Title: Degs2, Sphingolipid delta(4)-desaturase/C4-monooxygenase DES2 in Mus musculus

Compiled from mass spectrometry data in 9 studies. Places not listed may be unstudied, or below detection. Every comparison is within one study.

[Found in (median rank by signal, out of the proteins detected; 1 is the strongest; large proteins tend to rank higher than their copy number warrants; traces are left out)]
brain endothelial cells  no. 1100 of 4900 (2 studies, 1000 to 1200)
intestinal epithelial cells  no. 2300 of 7300 (1 study)
colon  no. 4000 of 9400 (2 studies, 2700 to 5200)
intestinal organoids  no. 3400 of 5300 (2 studies, 3000 to 3800)
small intestine  no. 4400 of 6900 (1 study)

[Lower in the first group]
differentiated enterocyte-like state (Wnt inhibition with IWP-2) vs crypt-like state (Wnt stimulation with CHIR99021) [mini-gut organoids grown from mouse Lgr5+ intestinal stem cells in Matrigel]: 1.8× (n=3)
differentiated (Wnt inhibition, IWP-2) vs crypt-like (Wnt stimulation, CHIR99021) [mini-gut organoids grown in Matrigel from mouse Lgr5+ intestinal stem cells]: 1.8× (n=3)
treated vs untreated [proximal colon of mice]: 1.6× (n=8)

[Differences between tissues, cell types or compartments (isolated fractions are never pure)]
isolated brain endothelial cells vs full brain tissue [Mus musculus]: quantified only in Brain endothelial cells (n=4)